Title: Mus musculus Mrpl46 Large ribosomal subunit protein mL46

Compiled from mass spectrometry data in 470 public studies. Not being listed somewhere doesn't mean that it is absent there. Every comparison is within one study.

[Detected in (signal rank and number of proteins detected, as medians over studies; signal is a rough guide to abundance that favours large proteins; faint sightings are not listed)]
- Hoxb8 progenitor cells [no. 720 of 4800 (1 study)]
- CLU177 cells [no. 790 of 4100 (1 study)]
- colon epithelium (Mus musculus with Citrobacter rodentium) [no. 1000 of 6300 (1 study)]
- mast cells [no. 1200 of 6600 (1 study)]
- Neuro-2a cells [no. 1300 of 6900 (3 studies, 1100 to 1400)]
- hepatoma cells [no. 1500 of 8600 (1 study)]
- C2C12 myotubes [no. 1200 of 5300 (2 studies, 1100 to 1300)]
- diaphragm [no. 1400 of 6100 (1 study)]
- brown adipose tissue [no. 1200 of 4500 (10 studies, middle half 1100 to 1400)]
- heart left ventricle [no. 1200 of 4200 (5 studies, 940 to 3500)]
- cardiomyocytes [no. 1200 of 3900 (2 studies, 1100 to 1300)]
- Y1 cells [no. 1100 of 3400 (1 study)]
- intestinal epithelial cells [no. 1700 of 7300 (1 study)]
- skeletal muscle fibers [no. 850 of 1800 (1 study)]
- Hoxb8-derived neutrophils [no. 1200 of 3900 (1 study)]
- colon epithelial cells [no. 1400 of 4700 (5 studies, 1300 to 3300)]
- iKras PDAC cells [no. 1500 of 5100 (1 study)]
- immortalized macrophages [no. 1500 of 4900 (1 study)]
- activated splenocytes [no. 1500 of 5000 (1 study)]
- pancreatic epithelial cells [no. 1600 of 5400 (1 study)]
- primary neurons [no. 2100 of 9200 (1 study)]
- intestinal crypts [no. 1400 of 4100 (1 study)]
- KP-1 cells [no. 1300 of 3600 (1 study)]
- right ventricle [no. 1600 of 4900 (3 studies, 1200 to 2400)]
- mIMCD-3 cells [no. 1600 of 5100 (2 studies)]
- small cell lung cancer cells [no. 1700 of 5700 (1 study)]
- Purkinje cells [no. 1200 of 2600 (1 study)]
- heart infarct border zone [no. 1200 of 2900 (1 study)]
- CD8+ T cells [no. 1900 of 6700 (12 studies, middle half 1700 to 2400)]
- neuroblastoma tumor [no. 2100 of 8200 (2 studies, 1800 to 2500)]
- pancreatic cancer cells [no. 2000 of 7100 (1 study)]
- C2C12 cells [no. 1900 of 6100 (2 studies, 1800 to 2000)]
- E0771 cells [no. 1900 of 6000 (1 study)]
- LM3 cells [no. 1800 of 5800 (1 study)]
- liver-recruited macrophages [no. 1700 of 4600 (1 study)]
- left ventricle [no. 1700 of 4800 (5 studies, 820 to 2600)]
- hematopoietic progenitor cells [no. 2000 of 6600 (1 study)]
- J774A.1 cells [no. 1900 of 5900 (1 study)]
- kidney medullary cells [no. 1600 of 4200 (1 study)]
- heart [no. 1600 of 4100 (27 studies, middle half 1300 to 1800)]
- intestinal organoids [no. 1800 of 4600 (3 studies, 1500 to 1800)]
- IMG microglial cells [no. 2300 of 7700 (2 studies, 1900 to 2700)]
- small intestine epithelium [no. 1700 of 4200 (2 studies, 1700 to 1800)]
- Th2 cells [no. 2300 of 7200 (2 studies, 2200 to 2300)]
- primary myoblasts [no. 1900 of 5000 (2 studies, 1800 to 2000)]
- lymph node T cells [no. 2300 of 7000 (1 study)]
- CD4+ T cells [no. 2300 of 7100 (7 studies, 1700 to 4900)]
- kidney tubules [no. 2100 of 6100 (2 studies, 1800 to 2400)]
- KPK cells [no. 1700 of 3700 (1 study)]
- blood progenitor cells [no. 2500 of 8300 (1 study)]
- fetal liver HSPCs [no. 1700 of 3800 (1 study)]
- primary hepatocytes [no. 2000 of 4900 (2 studies, 1800 to 2100)]
- soleus muscle [no. 2000 of 4900 (4 studies, 1400 to 2700)]
- hippocampal neurons [no. 2400 of 7300 (2 studies, 1700 to 3100)]
- RAW264.7 cells [no. 2100 of 5300 (3 studies, 1500 to 3000)]
- BV-2 cells [no. 2200 of 6200 (3 studies, 1700 to 3300)]
- GT1-7 cells [no. 1700 of 3700 (1 study)]
- adipose tissue [no. 2300 of 6500 (1 study)]
- left atrium [no. 2100 of 5300 (2 studies, 1600 to 2500)]
- immortalized bone marrow-derived macrophages [no. 1900 of 4300 (4 studies, 1700 to 2900)]
- macrophages [no. 2100 of 5500 (2 studies, 2100 to 2200)]
- T-cell blasts [no. 1900 of 4100 (1 study)]
- CGR8 cells [no. 2300 of 6000 (1 study)]
- fibroblasts [no. 2300 of 6400 (2 studies, 1800 to 2800)]
- large intestine [no. 2500 of 7300 (1 study)]
- pre-B cells [no. 1600 of 3100 (1 study)]
- preCFU-E bone marrow progenitors [no. 1900 of 4400 (1 study)]
- mini-oocytes [no. 2300 of 6000 (1 study)]
- MEF cells [no. 2100 of 5100 (1 study)]
- jejunum [no. 2200 of 5400 (3 studies, 2000 to 3100)]
- osteoclasts [no. 1700 of 3400 (1 study)]
- ovary [no. 2600 of 7900 (1 study)]
- dentate gyrus [no. 2100 of 4700 (1 study)]
- cortical neurons [no. 2300 of 5800 (6 studies, 2000 to 4700)]
- cultured hippocampal neurons [no. 2000 of 4400 (1 study)]
- astrocytes [no. 2500 of 6800 (2 studies)]
- B cells [no. 2500 of 6800 (2 studies, 2000 to 3000)]
- embryonic stem cells [no. 2200 of 5000 (23 studies, middle half 2000 to 2300)]
- retinal progenitor cells [no. 2100 of 4700 (1 study)]
- kidney [no. 2300 of 5500 (20 studies, middle half 1500 to 2700)]
- hepatocytes [no. 1900 of 3900 (5 studies, 890 to 2500)]
- splenic red pulp macrophages [no. 2500 of 6400 (1 study)]
- Hoxb8-derived macrophages [no. 2200 of 5100 (2 studies, 2100 to 2300)]
- aorta [no. 2000 of 4200 (2 studies, 1500 to 2500)]
- bEnd.3 cells [no. 2300 of 5300 (2 studies, 2000 to 2500)]
- subcutaneous adipose tissue [no. 2900 of 8700 (1 study)]
- ML-1 cells [no. 2600 of 7000 (1 study)]
- skeletal muscle [no. 2000 of 4200 (6 studies, 1400 to 2900)]
- reprogrammed hepatocytes [no. 1900 of 3800 (1 study)]
- thymus [no. 2800 of 7800 (3 studies, 2300 to 2800)]
- right atrium [no. 2300 of 5500 (2 studies, 1900 to 2700)]
- muscle satellite cells [no. 1600 of 2700 (1 study)]
- quadriceps muscle [no. 2100 of 4200 (2 studies, 980 to 3100)]
- spermatogonia [no. 2400 of 5900 (2 studies, 1600 to 3300)]
- liver [no. 2300 of 5100 (71 studies, middle half 1800 to 2700)]
- colon [no. 2500 of 6100 (6 studies, 2000 to 3500)]
- cecum [no. 2100 of 4200 (1 study)]
- visceral adipose tissue [no. 3000 of 8700 (1 study)]
- neural stem cells [no. 2600 of 6500 (2 studies, 2100 to 3100)]
- pancreatic cancer organoids [no. 2300 of 5100 (1 study)]
- head [no. 2500 of 5800 (1 study)]
- cultured microglia [no. 2800 of 7000 (1 study)]
- embryonic fibroblasts [no. 2700 of 6400 (18 studies, middle half 2200 to 2900)]
- AML12 cells [no. 2100 of 4100 (3 studies, 2000 to 2500)]
- B16 cells [no. 2500 of 5600 (1 study)]
- embryo [no. 2500 of 5700 (1 study)]
- spinal cord neural stem cells [no. 2500 of 5400 (1 study)]
- cortical cultures [no. 2200 of 4200 (1 study)]
- mixed forebrain culture [no. 2000 of 3300 (1 study)]
- MIN6 cells [no. 3100 of 8300 (1 study)]
- activated B cells [no. 3000 of 7800 (2 studies, 2500 to 3600)]
- spleen [no. 3000 of 7500 (9 studies, middle half 2800 to 3200)]
- gastrocnemius muscle [no. 2100 of 3800 (4 studies, 1300 to 3300)]
- Pfa1 embryonic fibroblasts [no. 1800 of 2800 (1 study)]
- round spermatids [no. 2900 of 7000 (1 study)]
- bone marrow-derived dendritic cells [no. 1800 of 2600 (1 study)]
- blastocyst [no. 2300 of 4400 (3 studies, 2100 to 2500)]
- cardiac outflow tract [no. 2800 of 6200 (1 study)]
- somites [no. 3000 of 7500 (1 study)]
- colon (Mus musculus with Citrobacter rodentium) [no. 2400 of 4700 (1 study)]
- anterior presomitic mesoderm [no. 3100 of 7500 (1 study)]
- T cells [no. 2800 of 6100 (3 studies, 2300 to 3600)]
- posterior presomitic mesoderm [no. 3100 of 7400 (1 study)]
- marginal zone B cells [no. 2500 of 4900 (1 study)]
- cytotoxic T cells [no. 2900 of 6600 (5 studies, 2300 to 3400)]
- splenic marginal zone B cells [no. 2500 of 4900 (1 study)]
- glomerulus [no. 2600 of 5100 (4 studies, 1600 to 3900)]
- small intestine [no. 2800 of 6000 (2 studies, 2400 to 3100)]
- preMegE bone marrow progenitors [no. 2300 of 4200 (1 study)]
- tibialis anterior muscle [no. 2000 of 3000 (1 study)]
- muscle [no. 2100 of 3500 (2 studies, 1800 to 2500)]
- intestine [no. 3100 of 7600 (3 studies, 2000 to 3300)]
- spleen B cells [no. 2800 of 5900 (2 studies, 2600 to 2900)]
- dorsal root ganglion [no. 3200 of 7900 (3 studies, 2500 to 3600)]
- naive CD4+ T cells [no. 2300 of 3800 (1 study)]
- bone marrow pro/pre-B cells [no. 2400 of 4200 (1 study)]
- spinal cord stem cell cultures [no. 2600 of 4900 (1 study)]
- back skin [no. 2200 of 3600 (1 study)]
- NIH-3T3 cells [no. 2600 of 4900 (7 studies, 1500 to 4000)]
- gastruloids [no. 2700 of 5000 (1 study)]
- neocortex [no. 2700 of 5100 (1 study)]
- Hepa 1-6 cells [no. 2900 of 6100 (2 studies, 2400 to 3500)]
- Ba/F3 cells [no. 2600 of 4900 (3 studies, 1800 to 2700)]
- Pfa1 cells [no. 2400 of 4100 (1 study)]
- gastric epithelial cells [no. 2500 of 4400 (1 study)]
- pluripotent stem cells [no. 3200 of 7000 (1 study)]
- pancreas [no. 3300 of 7400 (2 studies, 3000 to 3700)]
- cortical neurons (Mus musculus with West Nile virus) [no. 2700 of 4800 (1 study)]
- cerebral cortex [no. 3200 of 6700 (6 studies, 2900 to 4200)]
- brain endothelial cells [no. 2900 of 5800 (2 studies, 2200 to 3700)]
- MutuDC cells [no. 3100 of 6400 (1 study)]
- Th17 cells [no. 2600 of 4600 (2 studies, 1800 to 3400)]
- prefrontal cortex [no. 3100 of 6200 (3 studies, 2500 to 4200)]
- pelvis [no. 3000 of 6100 (1 study)]
- spermatocytes [no. 3300 of 7000 (1 study)]
- NCU10K cells [no. 2300 of 3600 (1 study)]
- full-grown oocytes [no. 2600 of 4200 (1 study)]
- pancreatic islets [no. 3700 of 8400 (3 studies, 3500 to 3900)]
- forearm bone [no. 3200 of 6400 (1 study)]
- B16-F10 cells [no. 3500 of 7400 (1 study)]
- lung fibroblasts [no. 3400 of 7100 (1 study)]
- AML cells [no. 3100 of 5600 (1 study)]
- epididymal white adipose tissue [no. 3200 of 6200 (3 studies, 2500 to 3700)]
- peritoneal macrophages [no. 3400 of 6800 (1 study)]
- femur [no. 3200 of 6200 (1 study)]
- subcutaneous white adipose tissue [no. 3500 of 7100 (2 studies, 3400 to 3500)]
- LLC cells [no. 3100 of 5500 (1 study)]
- proximal colon [no. 3200 of 5900 (1 study)]
- microglia [no. 3300 of 6300 (5 studies, 2000 to 3600)]
- stomach [no. 3700 of 7700 (3 studies, 2800 to 3700)]
- bone marrow inflammatory monocytes [no. 3400 of 6700 (1 study)]
- gonadal adipose tissue [no. 3400 of 6400 (1 study)]
- NSC-34 cells [no. 3400 of 6300 (1 study)]
- γδT17 cells [no. 3300 of 6100 (1 study)]
- podocytes [no. 3700 of 7400 (1 study)]
- bone marrow-derived macrophages [no. 3400 of 6200 (7 studies, 1300 to 4000)]
- brain [no. 3600 of 6600 (22 studies, middle half 2800 to 3900)]
- preosteoclasts [no. 3300 of 5600 (1 study)]
- hippocampus [no. 3500 of 6300 (10 studies, middle half 3100 to 3700)]
- distal colon [no. 3400 of 6000 (1 study)]
- bone marrow monocytes [no. 2900 of 4200 (1 study)]
- striatum [no. 3400 of 5700 (3 studies, 2800 to 4000)]
- lung tumor [no. 3300 of 5500 (1 study)]
- BMA3.1A7 cells [no. 3400 of 5500 (1 study)]
- embryonic cerebral cortex [no. 3300 of 5300 (1 study)]
- retina [no. 4000 of 7700 (1 study)]
- cerebellum [no. 3600 of 6500 (2 studies, 3600 to 3700)]
- hypothalamus [no. 3700 of 6700 (4 studies, 3100 to 3800)]
- ileum [no. 3600 of 6100 (1 study)]
- N9 microglia [no. 3700 of 6300 (1 study)]
- paw skin [no. 3900 of 6900 (2 studies, 3700 to 4100)]
- nucleus accumbens [no. 3500 of 5400 (1 study)]
- glomeruli [no. 4700 of 9700 (1 study)]
- bone marrow [no. 4200 of 7600 (2 studies, 3700 to 4700)]
- muscle stem cells [no. 4000 of 6900 (1 study)]
- embryo head [no. 4200 of 7400 (1 study)]
- gonadal white adipocytes [no. 4300 of 7600 (1 study)]
- thalamus [no. 4600 of 8800 (1 study)]
- tenocytes [no. 3900 of 6200 (1 study)]
- forebrain [no. 4400 of 7600 (1 study)]
- cancer-associated fibroblasts [no. 3800 of 5500 (1 study)]
- testis [no. 4800 of 8400 (3 studies, 3500 to 4900)]
- mammary xenograft tumor (Homo sapiens with Mus musculus) [no. 4800 of 8100 (1 study)]
- sciatic nerve [no. 4600 of 7100 (2 studies, 4500 to 4700)]
- spinal cord macrophages [no. 5100 of 8400 (1 study)]
- kidney glomerulus [no. 5400 of 8800 (1 study)]
- lung [no. 5400 of 8200 (4 studies, 3100 to 5500)]

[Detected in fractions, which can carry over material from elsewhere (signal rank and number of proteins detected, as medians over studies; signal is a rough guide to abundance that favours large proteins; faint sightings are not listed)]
- macrophages, ribosomes [no. 260 of 1400 (1 study)]
- heart, mitochondria [no. 380 of 2100 (2 studies, 340 to 420)]
- inferior colliculus, synaptosome-enriched P2 fraction [no. 570 of 4700 (1 study)]
- neocortex, 80S ribosomes [no. 470 of 2200 (1 study)]
- heart, membranes [no. 750 of 3800 (2 studies, 400 to 1100)]
- stem cells, chromatin [no. 870 of 4300 (1 study)]
- brown adipose tissue, mitochondria [no. 890 of 4300 (1 study)]
- embryonic stem cells, nucleus [no. 1100 of 6700 (1 study)]
- mesothelial cells, membranes [no. 1100 of 6000 (1 study)]
- brown adipocytes, mitochondria [no. 920 of 3200 (1 study)]
- small intestinal epithelial cells, membranes [no. 1500 of 6400 (1 study)]
- bone marrow, membranes [no. 1800 of 8500 (1 study)]
- C2C12 cells, cytoplasm [no. 1900 of 6900 (1 study)]
- kidney, nuclear extract [no. 1900 of 7200 (1 study)]

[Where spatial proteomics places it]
- mitochondrion [cortical neurons, primary neurons, liver, E14TG2a cells, RAW264.7 cells]

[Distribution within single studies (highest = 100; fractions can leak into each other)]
- left ventricle 100, right ventricle 87, left atrium 43, right atrium 37
- kidney 100, thymus 19, lung 17, spleen 11
- blastocyst 100, 8-cell embryo 47, morula 41, 4-cell embryo 30, down to MII oocytes 23
- BV-2 cells 100, cultured microglia 40, microglia 25
- kidney 100, liver 86, brain 49
- heart 100, large intestine 58, small intestine 58, kidney 56, down to lung 16
- dorsal root ganglion 100, dorsal spinal cord 81, paw skin 58, sciatic nerve 41
- fractions of 4T1 cells: motile vesicles 100, blebbisomes 51, 2800 g pellet 9, large extracellular vesicles 3

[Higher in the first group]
- primary B cells from mouse lymph nodes, activated in culture | LPS + IL-4 stimulation vs naive | 2x (n=3)
- CD19+ B cells sorted from lymph nodes of adult C57BL/6 mice | LPS and IL-4 (24 h) vs naive | 1.5x (n=3)
- B cells purified from lymph nodes of adult C57BL/6 mice | anti-CD40 + IL-4 (40 h) vs naive | 1.9x (n=3)
- B cells purified from lymph nodes of adult C57BL/6 mice | anti-IgM (40 h) vs naive | 2.3x (n=3)
- B cells purified from lymph nodes of adult C57BL/6 mice | anti-IgM + anti-CD40 (40 h) vs naive | 2.4x (n=3)
- B cells purified from lymph nodes of adult C57BL/6 mice | anti-IgM + anti-CD40 + IL-4 (40 h) vs naive | 2.3x (n=3)
- B cells purified from lymph nodes of adult C57BL/6 mice | anti-IgM + IL-4 (40 h) vs naive | 2x (n=3)
- primary CD4+ T cells from mice transduced with an empty vector | CD3/CD28 activation for 48 h vs non-stimulated, empty vector | 1.6x (n=4)
- CD8+ T cells from wild-type mice | CD3/CD28 stimulation for 48 h vs not stimulated, Foxk1 knockout | 2.1x (n=4)
- mouse embryonic fibroblasts and early iPSC colonies during reprogramming with Yamanaka factors | day 3 vs day 0 of reprogramming, wild-type | 1.6x (n=3)
- mouse embryonic fibroblasts and early iPSC colonies during reprogramming with Yamanaka factors | day 3 vs day 0 of reprogramming, CYLD-deficient | 1.8x (n=3)
- gastrocnemius muscle of adult male mice | COX10 knockout vs wild type | 2.5x (n=3)
- mitochondria isolated from hearts of mice | intermittent time-restricted feeding vs ad libitum feeding, in wild type | 2.6x (n=4)
- Percoll-purified mitochondria from hearts of mice | Lrpprc knockout vs control | 2x (n=3)
- Percoll-purified mitochondria from hearts of mice | Lrpprc knockout vs control at 7 weeks of age | 1.6x (n=4)
- kidney of C57BL/6J mice | 4 weeks vs 1 week of age | 1.5x (n=10)
- liver of mice | liver-specific Lonp1 knockout vs wild type | 2.9x (n=3)
- oocyte-like cells (mini-oocytes) induced in culture from mouse embryonic stem cells vs fully grown oocytes collected from ovaries of mice | 4F mini-oocytes (day 21) vs in vivo fully grown oocytes | 1.9x (n=3)
- oocyte-like cells (mini-oocytes) induced in culture from mouse embryonic stem cells vs fully grown oocytes collected from ovaries of mice | 8F mini-oocytes (day 21) vs in vivo fully grown oocytes | 1.9x (n=3)
- primary hepatocytes isolated from liver of adult male C57BL/6NTac mice and 2D-cultured vs liver of adult male C57BL/6NTac mice | 24 h 2D culture of primary hepatocytes vs whole liver | 1.9x (n=8)
- subcutaneous white adipose tissue of male C57BL/6J mice | cold (5 °C) vs thermoneutral (30 °C), 3 weeks | 2.8x (n=5)

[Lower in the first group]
- crude mitochondrial fraction from brown adipose tissue of adult mice | cold (6 °C) for 24 h vs thermoneutrality (30 °C) | 1.7x (n=3)
- crude mitochondrial fraction from brown adipose tissue of adult mice | cold (6 °C) for 3 days vs thermoneutrality (30 °C) | 1.6x (n=3)
- crude mitochondrial fraction from brown adipose tissue of adult mice | cold (6 °C) for 7 days vs thermoneutrality (30 °C) | 1.7x (n=3)
- interscapular brown adipose tissue of mice | high-fat diet vs normal chow diet | 1.4x (n=4)
- C2C12 mouse myotubes | sorafenib vs DMSO | 1.8x (n=3)
- in vitro activated cytotoxic T lymphocytes from mouse, maintained in IL-2 | Usp30 knockout vs wild type, both restimulated with anti-CD3 for 4.5 h | 4x (n=4)
- in vitro activated cytotoxic T lymphocytes from mouse, maintained in IL-2 | Usp30 knockout vs wild type, both restimulated with anti-CD3 for 4.5 h plus cycloheximide | 6.1x (n=4)
- ultrapure mitochondria isolated from hearts of 17-week-old mice | Ssbp1 knockout vs control | 1.5x (n=5)
- Percoll-purified mitochondria from hearts of mice | Polrmt knockout vs control | 4.6x (n=9)
- Percoll-purified mitochondria from hearts of mice | Twnk knockout vs control | 3x (n=3)
- left ventricular heart tissue of mice with cardiomyocyte-selective Rhot1/2 deletion or controls | cardiomyocyte Rhot1/2 knockout vs control, at 4 weeks of age | 1.4x (n=6)
- neutrophils differentiated from mouse Hoxb8 cells for 4 days vs mouse Hoxb8 cell-derived progenitors, before differentiation | day 4 neutrophils vs day 0 progenitors, control cells | 1.6x (n=3)
- kidney of 21-month-old male C57BL/6J mice | young plasma sEV injection vs PBS injection | 1.4x (n=4)
- liver tissue of adult male C57BL/6N mice on a chow diet | IMT vs vehicle, both on a chow diet | 4x (n=3)
- liver tissue of adult male C57BL/6N mice on a high-fat diet | IMT vs vehicle, both on a high-fat diet | 3.6x (n=3)
- ultrapure mitochondria isolated from liver of adult male C57BL/6N mice on a chow diet | IMT vs vehicle, both on a chow diet | 5.4x (n=3)
- ultrapure mitochondria isolated from liver of adult male C57BL/6N mice on a high-fat diet | IMT vs vehicle, both on a high-fat diet | 5.7x (n=3)
- whole lung of C57BL/6 mice | old (24 months) vs young (3 months) | quantified only in young (n=4)
- mouse NIH-3T3 fibroblasts | valinomycin vs vehicle | quantified only in DMSO control (n=3)
- oocytes isolated from mouse ovaries | postnatal day 5 vs day 2 | 1.6x (n=6)
- oocytes isolated from mouse ovaries | postnatal day 15 vs day 10 | 2.4x (n=6)
- right ventricle of mice | Pkp2 conditional knockout vs control | 1.4x (n=5)
- skeletal muscle of C57BL/6N mice | CAG-TFAM overexpression vs control | 2.9x (n=4)

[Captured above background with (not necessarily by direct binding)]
- brain tissue of wild-type and R6/2 Huntington's disease model mice, co-immunoprecipitation | anti-RBM5 rabbit antibody pull-down vs no-antibody control, wild type | quantified only in WT RBM5 rabbit Ab (n=4)
- APEX2 proximity-labelling streptavidin pull-downs from mouse C2C12 myoblasts | Twinkle-APEX2 vs empty vector | quantified only in Twinkle-APEX2 (n=3)
- antibody-guided proximity-labeling pull-downs from mouse RAW264.7 macrophage cells | SSBP1 antibody vs PABPC1 antibody | 3.3x (n=3)
- anti-KLF5 and control IgG immunoprecipitations from mouse trophoblast stem cells | KLF5 antibody pull-down vs IgG control | 3.8x (n=3)

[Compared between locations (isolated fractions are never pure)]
- extracellular vesicles from mouse 4T1 breast cancer cells | MoVes vs large EVs | 25x higher (n=3)
- Mus musculus | kidney vs brain | 2x higher (n=2)
- Mus musculus nuclear extract | kidney vs liver, ZT7 | 1.8x higher (n=3)
- heart tissue of mice | left atrium vs left ventricle | 2.3x lower (n=3)
- Mus musculus | liver vs brain | 1.7x higher (n=2)
- Mus musculus | lung vs kidney | 6.6x lower (n=3)
- Mus musculus nuclear extract | lung vs liver, ZT7 | 1.7x lower (n=3)
- Mus musculus nuclear extract | lung vs liver, ZT10 | 3.5x lower (n=3)
- heart tissue of mice | right atrium vs right ventricle | 2.4x lower (n=3)
- Mus musculus T-cell blasts | TIS vs parental cell lysate | quantified only in CD4 T cells (n=3)